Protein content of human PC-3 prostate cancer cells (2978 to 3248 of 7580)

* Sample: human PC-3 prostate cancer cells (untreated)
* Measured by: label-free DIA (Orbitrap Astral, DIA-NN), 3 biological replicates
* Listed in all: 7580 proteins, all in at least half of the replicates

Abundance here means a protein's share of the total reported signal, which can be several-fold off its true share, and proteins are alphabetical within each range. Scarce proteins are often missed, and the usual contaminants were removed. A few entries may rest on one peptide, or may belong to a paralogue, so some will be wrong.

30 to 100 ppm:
Aladin (AAAS) [Q9NRG9]; Acetoacetyl-CoA synthetase (AACS) [Q86V21]; Angio-associated migratory cell protein (AAMP) [Q13685]; Protein AAR2 homolog (AAR2) [Q9Y312]; ATP-binding cassette sub-family D member 1 (ABCD1) [P33897]; BRISC complex subunit Abraxas 2 (ABRAXAS2) [Q15018]; Acetyl-CoA carboxylase 1 (ACACA) [Q13085]; Aminoacylase-1 (ACY1) [Q03154]; ATPase family gene 2 protein homolog A (AFG2A) [Q8NB90]; 1-acyl-sn-glycerol-3-phosphate acyltransferase epsilon (AGPAT5) [Q9NUQ2]; Protein ELYS (AHCTF1) [Q8WYP5]; Microtubule organization protein AKNA (AKNA) [Q7Z591].
Succinate-semialdehyde dehydrogenase, mitochondrial (ALDH5A1) [P51649]; Alpha-1,3/1,6-mannosyltransferase ALG2 (ALG2) [Q9H553]; RNA demethylase ALKBH5 (ALKBH5) [Q6P6C2]; E3 ubiquitin-protein ligase AMFR (AMFR) [Q9UKV5]; Apolipoprotein L2 (APOL2) [Q9BQE5]; Arfaptin-1 (ARFIP1) [P53367]; Rho GTPase-activating protein 27 (ARHGAP27) [Q6ZUM4]; ADP-ribosylation factor-like protein 15 (ARL15) [Q9NXU5]; ADP-ribosylation factor-like protein 2 (ARL2) [P36404]; LisH domain-containing protein ARMC9 (ARMC9) [Q7Z3E5]; Beta-arrestin-1 (ARRB1) [P49407]; Argininosuccinate synthase (ASS1) [P00966].
Plasma membrane calcium-transporting ATPase 1 (ATP2B1/ATP2B4) [P20020]; V-type proton ATPase subunit d 1 (ATP6V0D1) [P61421]; Phosphoglycerate kinase (B4DHM5); Branched-chain alpha-ketoacid dehydrogenase kinase (BCKDK) [O14874]; Biorientation of chromosomes in cell division protein 1-like 1 (BOD1L1) [Q8NFC6]; Calmodulin-regulated spectrin-associated protein 2 (CAMSAP2) [Q08AD1]; Cation channel sperm-associated auxiliary subunit gamma (CATSPERG) [Q6ZRH7]; Coiled-coil domain-containing protein 137 (CCDC137) [Q6PK04]; Coiled-coil domain-containing protein 14 (CCDC14) [Q49A88]; Coiled-coil domain-containing protein 180 (CCDC180) [Q9P1Z9]; Coiled-coil domain-containing protein 25 (CCDC25) [Q86WR0]; Cyclin-T1 (CCNT1) [O60563].
CD2-associated protein (CD2AP) [Q9Y5K6]; Serine/threonine-protein kinase MRCK beta (CDC42BPB) [Q9Y5S2]; Cyclin-dependent kinase 2-associated protein 1 (CDK2AP1) [O14519]; CCAAT/enhancer-binding protein zeta (CEBPZ) [Q03701]; Centrosome-associated protein CEP250 (CEP250) [Q9BV73]; Centrosomal protein of 85 kDa (CEP85) [Q6P2H3]; Centrin-2 (CETN2) [P41208]; Chromodomain-helicase-DNA-binding protein 8 (CHD8) [Q9HCK8]; Rab proteins geranylgeranyltransferase component A 1 (CHM) [P24386]; Charged multivesicular body protein 4c (CHMP4C) [Q96CF2]; Cap-specific mRNA (nucleoside-2'-O-)-methyltransferase 1 (CMTR1) [Q8N1G2]; Protein cornichon homolog 4 (CNIH4) [Q9P003].
CCR4-NOT transcription complex subunit 2 (CNOT2) [Q9NZN8]; CCR4-NOT transcription complex subunit 9 (CNOT9) [Q92600]; Bifunctional coenzyme A synthase (COASY) [Q13057]; Cordon-bleu protein-like 1 (COBLL1) [Q53SF7]; Conserved oligomeric Golgi complex subunit 7 (COG7) [P83436]; COP9 signalosome complex subunit 7b (COPS7B) [Q9H9Q2]; Carnitine O-palmitoyltransferase 2, mitochondrial (CPT2) [P23786]; Carnitine O-acetyltransferase (CRAT) [P43155]; Cysteine and glycine-rich protein 1 (CSRP1) [P21291]; Cleavage stimulation factor subunit 3 (CSTF3) [Q12996]; RNA polymerase II subunit A C-terminal domain phosphatase (CTDP1) [Q9Y5B0]; Cullin-4A (CUL4A) [Q13619].
Copper homeostasis protein cutC homolog (CUTC) [Q9NTM9]; Dynactin subunit 4 (DCTN4) [Q9UJW0]; Probable ATP-dependent RNA helicase DDX49 (DDX49) [Q9Y6V7]; ATP-dependent RNA helicase DDX55 (DDX55) [Q8NHQ9]; ATP-dependent RNA helicase DHX29 (DHX29) [Q7Z478]; Exosome complex exonuclease RRP44 (DIS3) [Q9Y2L1]; DNA methyltransferase 1-associated protein 1 (DMAP1) [Q9NPF5]; Dystrophin (DMD) [P11532]; Dedicator of cytokinesis protein 6 (DOCK6) [Q96HP0]; Zinc finger protein ubi-d4 (DPF2) [Q92785]; 2-(3-amino-3-carboxypropyl)histidine synthase subunit 2 (DPH2) [Q9BQC3]; Dystonin (DST) [Q03001].
Dual specificity protein phosphatase 12 (DUSP12) [Q9UNI6]; EH domain-containing protein 2 (EHD2) [Q9NZN4]; Eukaryotic translation initiation factor 4E type 2 (EIF4E2) [O60573]; Eukaryotic translation initiation factor 4E-binding protein 2 (EIF4EBP2) [Q13542]; Eukaryotic translation initiation factor 4 gamma 3 (EIF4G3) [O43432]; Embigin (EMB) [Q6PCB8]; Echinoderm microtubule-associated protein-like 3 (EML3) [Q32P44]; Enolase-phosphatase E1 (ENOPH1) [Q9UHY7]; Exonuclease 3'-5' domain-containing protein 2 (EXD2) [Q9NVH0]; Exocyst complex component 3 (EXOC3) [O60645]; Protein FAM107B (FAM107B) [Q9H098]; Protein NOXP20 (FAM114A1) [Q8IWE2].
Protein FAM210A (FAM210A) [Q96ND0]; Protein FAM241B (FAM241B) [Q96D05]; Protein FAM3C (FAM3C) [Q92520]; F-box/LRR-repeat protein 18 (FBXL18) [Q96ME1]; Protein FMC1 homolog (FMC1) [Q96HJ9]; Hepatocyte nuclear factor 3-alpha (FOXA1) [P55317]; 40S small subunit processome assembly factor 1 (FSAF1) [Q8NDD1]; Alpha-ketoglutarate-dependent dioxygenase FTO (FTO) [Q9C0B1]; GA-binding protein alpha chain (GABPA) [Q06546]; Galactose mutarotase (GALM) [Q96C23]; Gem-associated protein 6 (GEMIN6) [Q8WXD5]; Ribosome-releasing factor 2, mitochondrial (GFM2) [Q969S9].
Growth hormone-inducible transmembrane protein (GHITM) [Q9H3K2]; PDZ domain-containing protein GIPC1 (GIPC1/GIPC3) [O14908]; Glycosyltransferase 8 domain-containing protein 1 (GLT8D1) [Q68CQ7]; Cytokine-like nuclear factor N-PAC (GLYR1) [Q49A26]; Mannose-1-phosphate guanylyltransferase regulatory subunit alpha (GMPPA) [Q96IJ6]; Guanine nucleotide-binding protein G(I)/G(S)/G(O) subunit gamma-2 (GNG2) [P59768]; Golgin subfamily A member 2 (GOLGA2) [Q08379]; Protein GOLM2 (GOLM2) [Q6P4E1]; G patch domain-containing protein 8 (GPATCH8) [Q9UKJ3]; Phospholipid hydroperoxide glutathione peroxidase GPX4 (GPX4) [P36969]; Glycogen synthase kinase-3 alpha (GSK3A/GSK3B) [P49840]; Maleylacetoacetate isomerase (GSTZ1) [O43708].
Transcription initiation factor IIA subunit 2 (GTF2A2) [P52657]; GTP-binding protein 8 (GTPBP8) [Q8N3Z3]; E3 ubiquitin-protein ligase HECW2 (HECW2) [Q9P2P5]; Probable E3 ubiquitin-protein ligase HERC4 (HERC4) [Q5GLZ8]; High mobility group protein 20A (HMG20A) [Q9NP66]; Hyaluronan mediated motility receptor (HMMR) [O75330]; Homeobox protein Hox-B13 (HOXB13) [Q92826]; Iron-sulfur cluster co-chaperone protein HscB (HSCB) [Q8IWL3]; Isocitrate dehydrogenase [NAD] subunit gamma, mitochondrial (IDH3G) [P51553]; Interferon-induced transmembrane protein 2 (IFITM2) [Q01629]; Scaffold protein ILK (ILK) [Q13418]; Inosine-5'-monophosphate dehydrogenase 1 (IMPDH1) [P20839].
Inositol-tetrakisphosphate 1-kinase (ITPK1) [Q13572]; Protein IWS1 homolog (IWS1) [Q96ST2]; Intermediate conductance calcium-activated potassium channel protein 4 (KCNN4) [O15554]; Kinesin-like protein KIF2A (KIF2A) [O00139]; Ragulator complex protein LAMTOR1 (LAMTOR1) [Q6IAA8]; Ragulator complex protein LAMTOR2 (LAMTOR2) [Q9Y2Q5]; LanC-like protein 2 (LANCL2) [Q9NS86]; Low-density lipoprotein receptor (LDLR) [P01130]; Lysophosphatidylcholine acyltransferase 1 (LPCAT1) [Q8NF37]; Lipopolysaccharide-responsive and beige-like anchor protein (LRBA) [P50851]; E3 ubiquitin-protein ligase LRSAM1 (LRSAM1) [Q6UWE0]; Cation-dependent mannose-6-phosphate receptor (M6PR) [P20645].
Endoplasmic reticulum mannosyl-oligosaccharide 1,2-alpha-mannosidase (MAN1B1) [Q9UKM7]; Methyl-CpG-binding domain protein 2 (MBD2) [Q9UBB5]; 12S rRNA N(4)-cytidine methyltransferase METTL15 (METTL15) [A6NJ78]; Methyltransferase-like 26 (METTL26) [Q96S19]; N(6)-adenosine-methyltransferase catalytic subunit METTL3 (METTL3) [Q86U44]; MAX gene-associated protein (MGA) [Q8IWI9]; Alpha-1,6-mannosylglycoprotein 6-beta-N-acetylglucosaminyltransferase A (MGAT5) [Q09328]; MICOS complex subunit MIC13 (MICOS13) [Q5XKP0]; M-phase phosphoprotein 6 (MPHOSPH6) [Q99547]; Maestro heat-like repeat-containing protein family member 1 (MROH1) [Q8NDA8]; Large ribosomal subunit protein uL10m (MRPL10) [Q7Z7H8]; Large ribosomal subunit protein mL48 (MRPL48) [Q96GC5].
Small ribosomal subunit protein uS17m (MRPS17) [Q9Y2R5]; DNA mismatch repair protein Msh3 (MSH3) [P20585]; Mitochondrial fission process protein 1 (MTFP1) [Q9UDX5]; Diphosphomevalonate decarboxylase (MVD) [P53602]; E3 ubiquitin-protein ligase MYCBP2 (MYCBP2) [O75592]; Myosin-14 (MYH14) [Q7Z406]; Myosin light chain 6B (MYL6B) [P14649]; Unconventional myosin-Ic (MYO1C) [O00159]; Unconventional myosin-IXb (MYO9B) [Q13459]; N-alpha-acetyltransferase 35, NatC auxiliary subunit (NAA35) [Q5VZE5]; Nuclear cap-binding protein subunit 3 (NCBP3) [Q53F19]; Neuronal calcium sensor 1 (NCS1) [P62166].
Negative elongation factor A (NELFA) [Q9H3P2]; Negative elongation factor B (NELFB) [A0A5H1ZRP4]; Nuclear transcription factor Y subunit beta (NFYB) [P25208]; Nicotinamide/nicotinic acid mononucleotide adenylyltransferase 1 (NMNAT1) [Q9HAN9]; NOP protein chaperone 1 (NOPCHAP1) [Q8N5I9]; 5'-nucleotidase (NT5E) [P21589]; Tudor-interacting repair regulator protein (NUDT16L1) [Q9BRJ7]; Nucleoporin Nup43 (NUP43) [Q8NFH3]; Nucleoporin p54 (NUP54) [Q7Z3B4]; Protein OS-9 (OS9) [Q13438]; Oxysterol-binding protein-related protein 1 (OSBPL1A) [Q9BXW6]; Oxysterol-binding protein-related protein 9 (OSBPL9) [Q96SU4].
3-oxoacyl-[acyl-carrier-protein] synthase, mitochondrial (OXSM) [Q9NWU1]; RNA polymerase II-associated factor 1 homolog (PAF1) [Q8N7H5]; Peptidyl-glycine alpha-amidating monooxygenase (PAM) [P19021]; Poly [ADP-ribose] polymerase 2 (PARP2) [Q9UGN5]; Protein PAT1 homolog 1 (PATL1) [Q86TB9]; Pre-B-cell leukemia transcription factor-interacting protein 1 (PBXIP1) [Q96AQ6]; Phosducin-like protein (PDCL) [Q13371]; PDZ and LIM domain protein 4 (PDLIM4) [P50479]; Peroxisomal biogenesis factor 3 (PEX3) [P56589]; 6-phosphofructo-2-kinase/fructose-2,6-bisphosphatase 2 (PFKFB2) [O60825]; PH-interacting protein (PHIP/BRWD1) [Q8WWQ0]; GPI-anchor transamidase component PIGT (PIGT) [Q969N2].
Phosphoinositide 3-kinase regulatory subunit 4 (PIK3R4) [Q99570]; Pirin (PIR) [O00625]; Putative phospholipase B-like 2 (PLBD2) [Q8NHP8]; Plexin-A1 (PLXNA1) [Q9UIW2]; DNA polymerase subunit gamma-2 (POLG2) [Q9UHN1]; DNA-directed RNA polymerase I subunit RPA1 (POLR1A) [O95602]; DNA-directed RNA polymerase III subunit RPC7 (POLR3G) [O15318]; Serine/threonine-protein phosphatase 4 catalytic subunit (PPP4C) [P60510]; Serine/threonine-protein phosphatase 6 catalytic subunit (PPP6C) [O00743]; Transcriptional regulator protein Pur-beta (PURB) [Q96QR8]; Rab3 GTPase-activating protein catalytic subunit (RAB3GAP1) [Q15042]; Ras-related protein Rab-4A (RAB4A) [P20338].
Ras-related protein Rab-8B (RAB8B) [Q92930]; Prenylated Rab acceptor protein 1 (RABAC1) [Q9UI14]; Rab9 effector protein with kelch motifs (RABEPK) [Q7Z6M1]; Rab GTPase-activating protein 1 (RABGAP1) [Q9Y3P9]; Replication factor C subunit 3 (RFC3) [P40938]; Ras and Rab interactor 1 (RIN1) [Q13671]; Prorelaxin H1 (RLN1) [P04808]; Protein XRP2 (RP2) [O75695]; Regulation of nuclear pre-mRNA domain-containing protein 2 (RPRD2) [Q5VT52]; Active regulator of SIRT1 (RPS19BP1) [Q86WX3]; RNA polymerase-associated protein RTF1 homolog (RTF1) [Q92541]; U4/U6.U5 tri-snRNP-associated protein 1 (SART1) [O43290].
Secretory carrier-associated membrane protein 4 (SCAMP4) [Q969E2]; Scinderin (SCIN) [Q9Y6U3]; Protein SCO2 homolog, mitochondrial (SCO2) [O43819]; Protein SDA1 homolog (SDAD1) [Q9NVU7]; Splicing regulator SDE2 (SDE2) [Q6IQ49]; Translocation protein SEC63 homolog (SEC63) [Q9UGP8]; Leukocyte elastase inhibitor (SERPINB1) [P30740]; SET nuclear proto-oncogene (SET) [A0A0C4DFV9]; SH2 domain-containing protein 4A (SH2D4A) [Q9H788]; Solute carrier family 12 member 7 (SLC12A7) [Q9Y666]; Mitochondrial thiamine pyrophosphate carrier (SLC25A19) [Q9HC21]; ADP/ATP translocase 1 (SLC25A4) [P12235].
Equilibrative nucleoside transporter 1 (SLC29A1) [Q99808]; Zinc transporter 7 (SLC30A7) [Q8NEW0]; Solute carrier organic anion transporter family member 4A1 (SLCO4A1) [Q96BD0]; Stromal membrane-associated protein 1 (SMAP1) [Q8IYB5]; SWI/SNF-related matrix-associated actin-dependent regulator of chromatin subfamily D member 1 (SMARCD1) [Q96GM5]; Structural maintenance of chromosomes flexible hinge domain-containing protein 1 (SMCHD1) [A6NHR9]; Smoothelin (SMTN) [P53814]; Kunitz-type protease inhibitor 2 (SPINT2) [O43291]; Stomatin (STOM) [P27105]; Spermatid perinuclear RNA-binding protein (STRBP) [Q96SI9]; Syntaxin-16 (STX16) [O14662]; Syntaxin-8 (STX8) [Q9UNK0].
SURP and G-patch domain-containing protein 2 (SUGP2) [Q8IX01]; Spectrin repeat containing nuclear envelope protein 1 (SYNE1) [F5GZ83]; TATA-binding protein-associated factor 2N (TAF15) [Q92804]; TBC1 domain family member 20 (TBC1D20) [Q96BZ9]; Tudor and KH domain-containing protein (TDRKH) [Q9Y2W6]; Trans-Golgi network integral membrane protein 2 (TGOLN2) [O43493]; Metalloproteinase inhibitor 1 (TIMP1) [P01033]; Triokinase/FMN cyclase (TKFC) [Q3LXA3]; Serine/threonine-protein kinase tousled-like 1 (TLK1) [Q9UKI8]; Translation machinery-associated protein 16 (TMA16) [Q96EY4]; Transmembrane protein 179B (TMEM179B) [Q7Z7N9]; Transmembrane protein 87B (TMEM87B) [Q96K49].
Sigma intracellular receptor 2 (TMEM97) [Q5BJF2]; Tensin-3 (TNS3) [Q68CZ2]; TOX high mobility group box family member 4 (TOX4) [O94842]; Trophoblast glycoprotein (TPBG) [Q13641]; E3 ubiquitin-protein ligase TRIP12 (TRIP12) [Q14669]; Pachytene checkpoint protein 2 homolog (TRIP13) [Q15645]; Pseudouridylate synthase TRUB1 (TRUB1) [Q8WWH5]; Pseudouridylate synthase TRUB2, mitochondrial (TRUB2) [O95900]; Tetraspanin-3 (TSPAN3) [O60637]; 18S rRNA aminocarboxypropyltransferase (TSR3) [Q9UJK0]; Tetratricopeptide repeat protein 14 (TTC14) [Q96N46]; Thioredoxin domain-containing protein 9 (TXNDC9) [O14530].
tRNA wybutosine-synthesizing protein 3 homolog (TYW3) [Q6IPR3]; Ubiquitin conjugation factor E4 A (UBE4A) [Q14139]; UBX domain-containing protein 7 (UBXN7) [O94888]; E3 ubiquitin-protein ligase UHRF2 (UHRF2) [Q96PU4]; Ubiquitin carboxyl-terminal hydrolase 54 (USP54) [Q70EL1]; Vacuolar protein sorting-associated protein 16 homolog (VPS16) [Q9H269]; Vacuolar protein sorting-associated protein 45 (VPS45) [Q9NRW7]; von Willebrand factor A domain-containing protein 8 (VWA8) [A3KMH1]; WD repeat-containing protein 46 (WDR46) [O15213]; Transcriptional coactivator YAP1 (YAP1) [P46937]; Tyrosine-protein kinase Yes (YES1) [P07947]; Protein YIPF4 (YIPF4) [Q9BSR8].
YTH domain-containing protein 1 (YTHDC1) [Q96MU7]; Zinc finger CCCH domain-containing protein 11A (ZC3H11A/ZC3H11B/ZC3H11C) [O75152]; Zinc finger CCCH domain-containing protein 8 (ZC3H8) [Q8N5P1]; Zinc finger C3HC-type protein 1 (ZC3HC1) [Q86WB0]; Zinc finger matrin-type protein 2 (ZMAT2) [Q96NC0]; Zinc finger MYM-type protein 3 (ZMYM3) [Q14202]; Zinc finger protein 281 (ZNF281) [Q9Y2X9].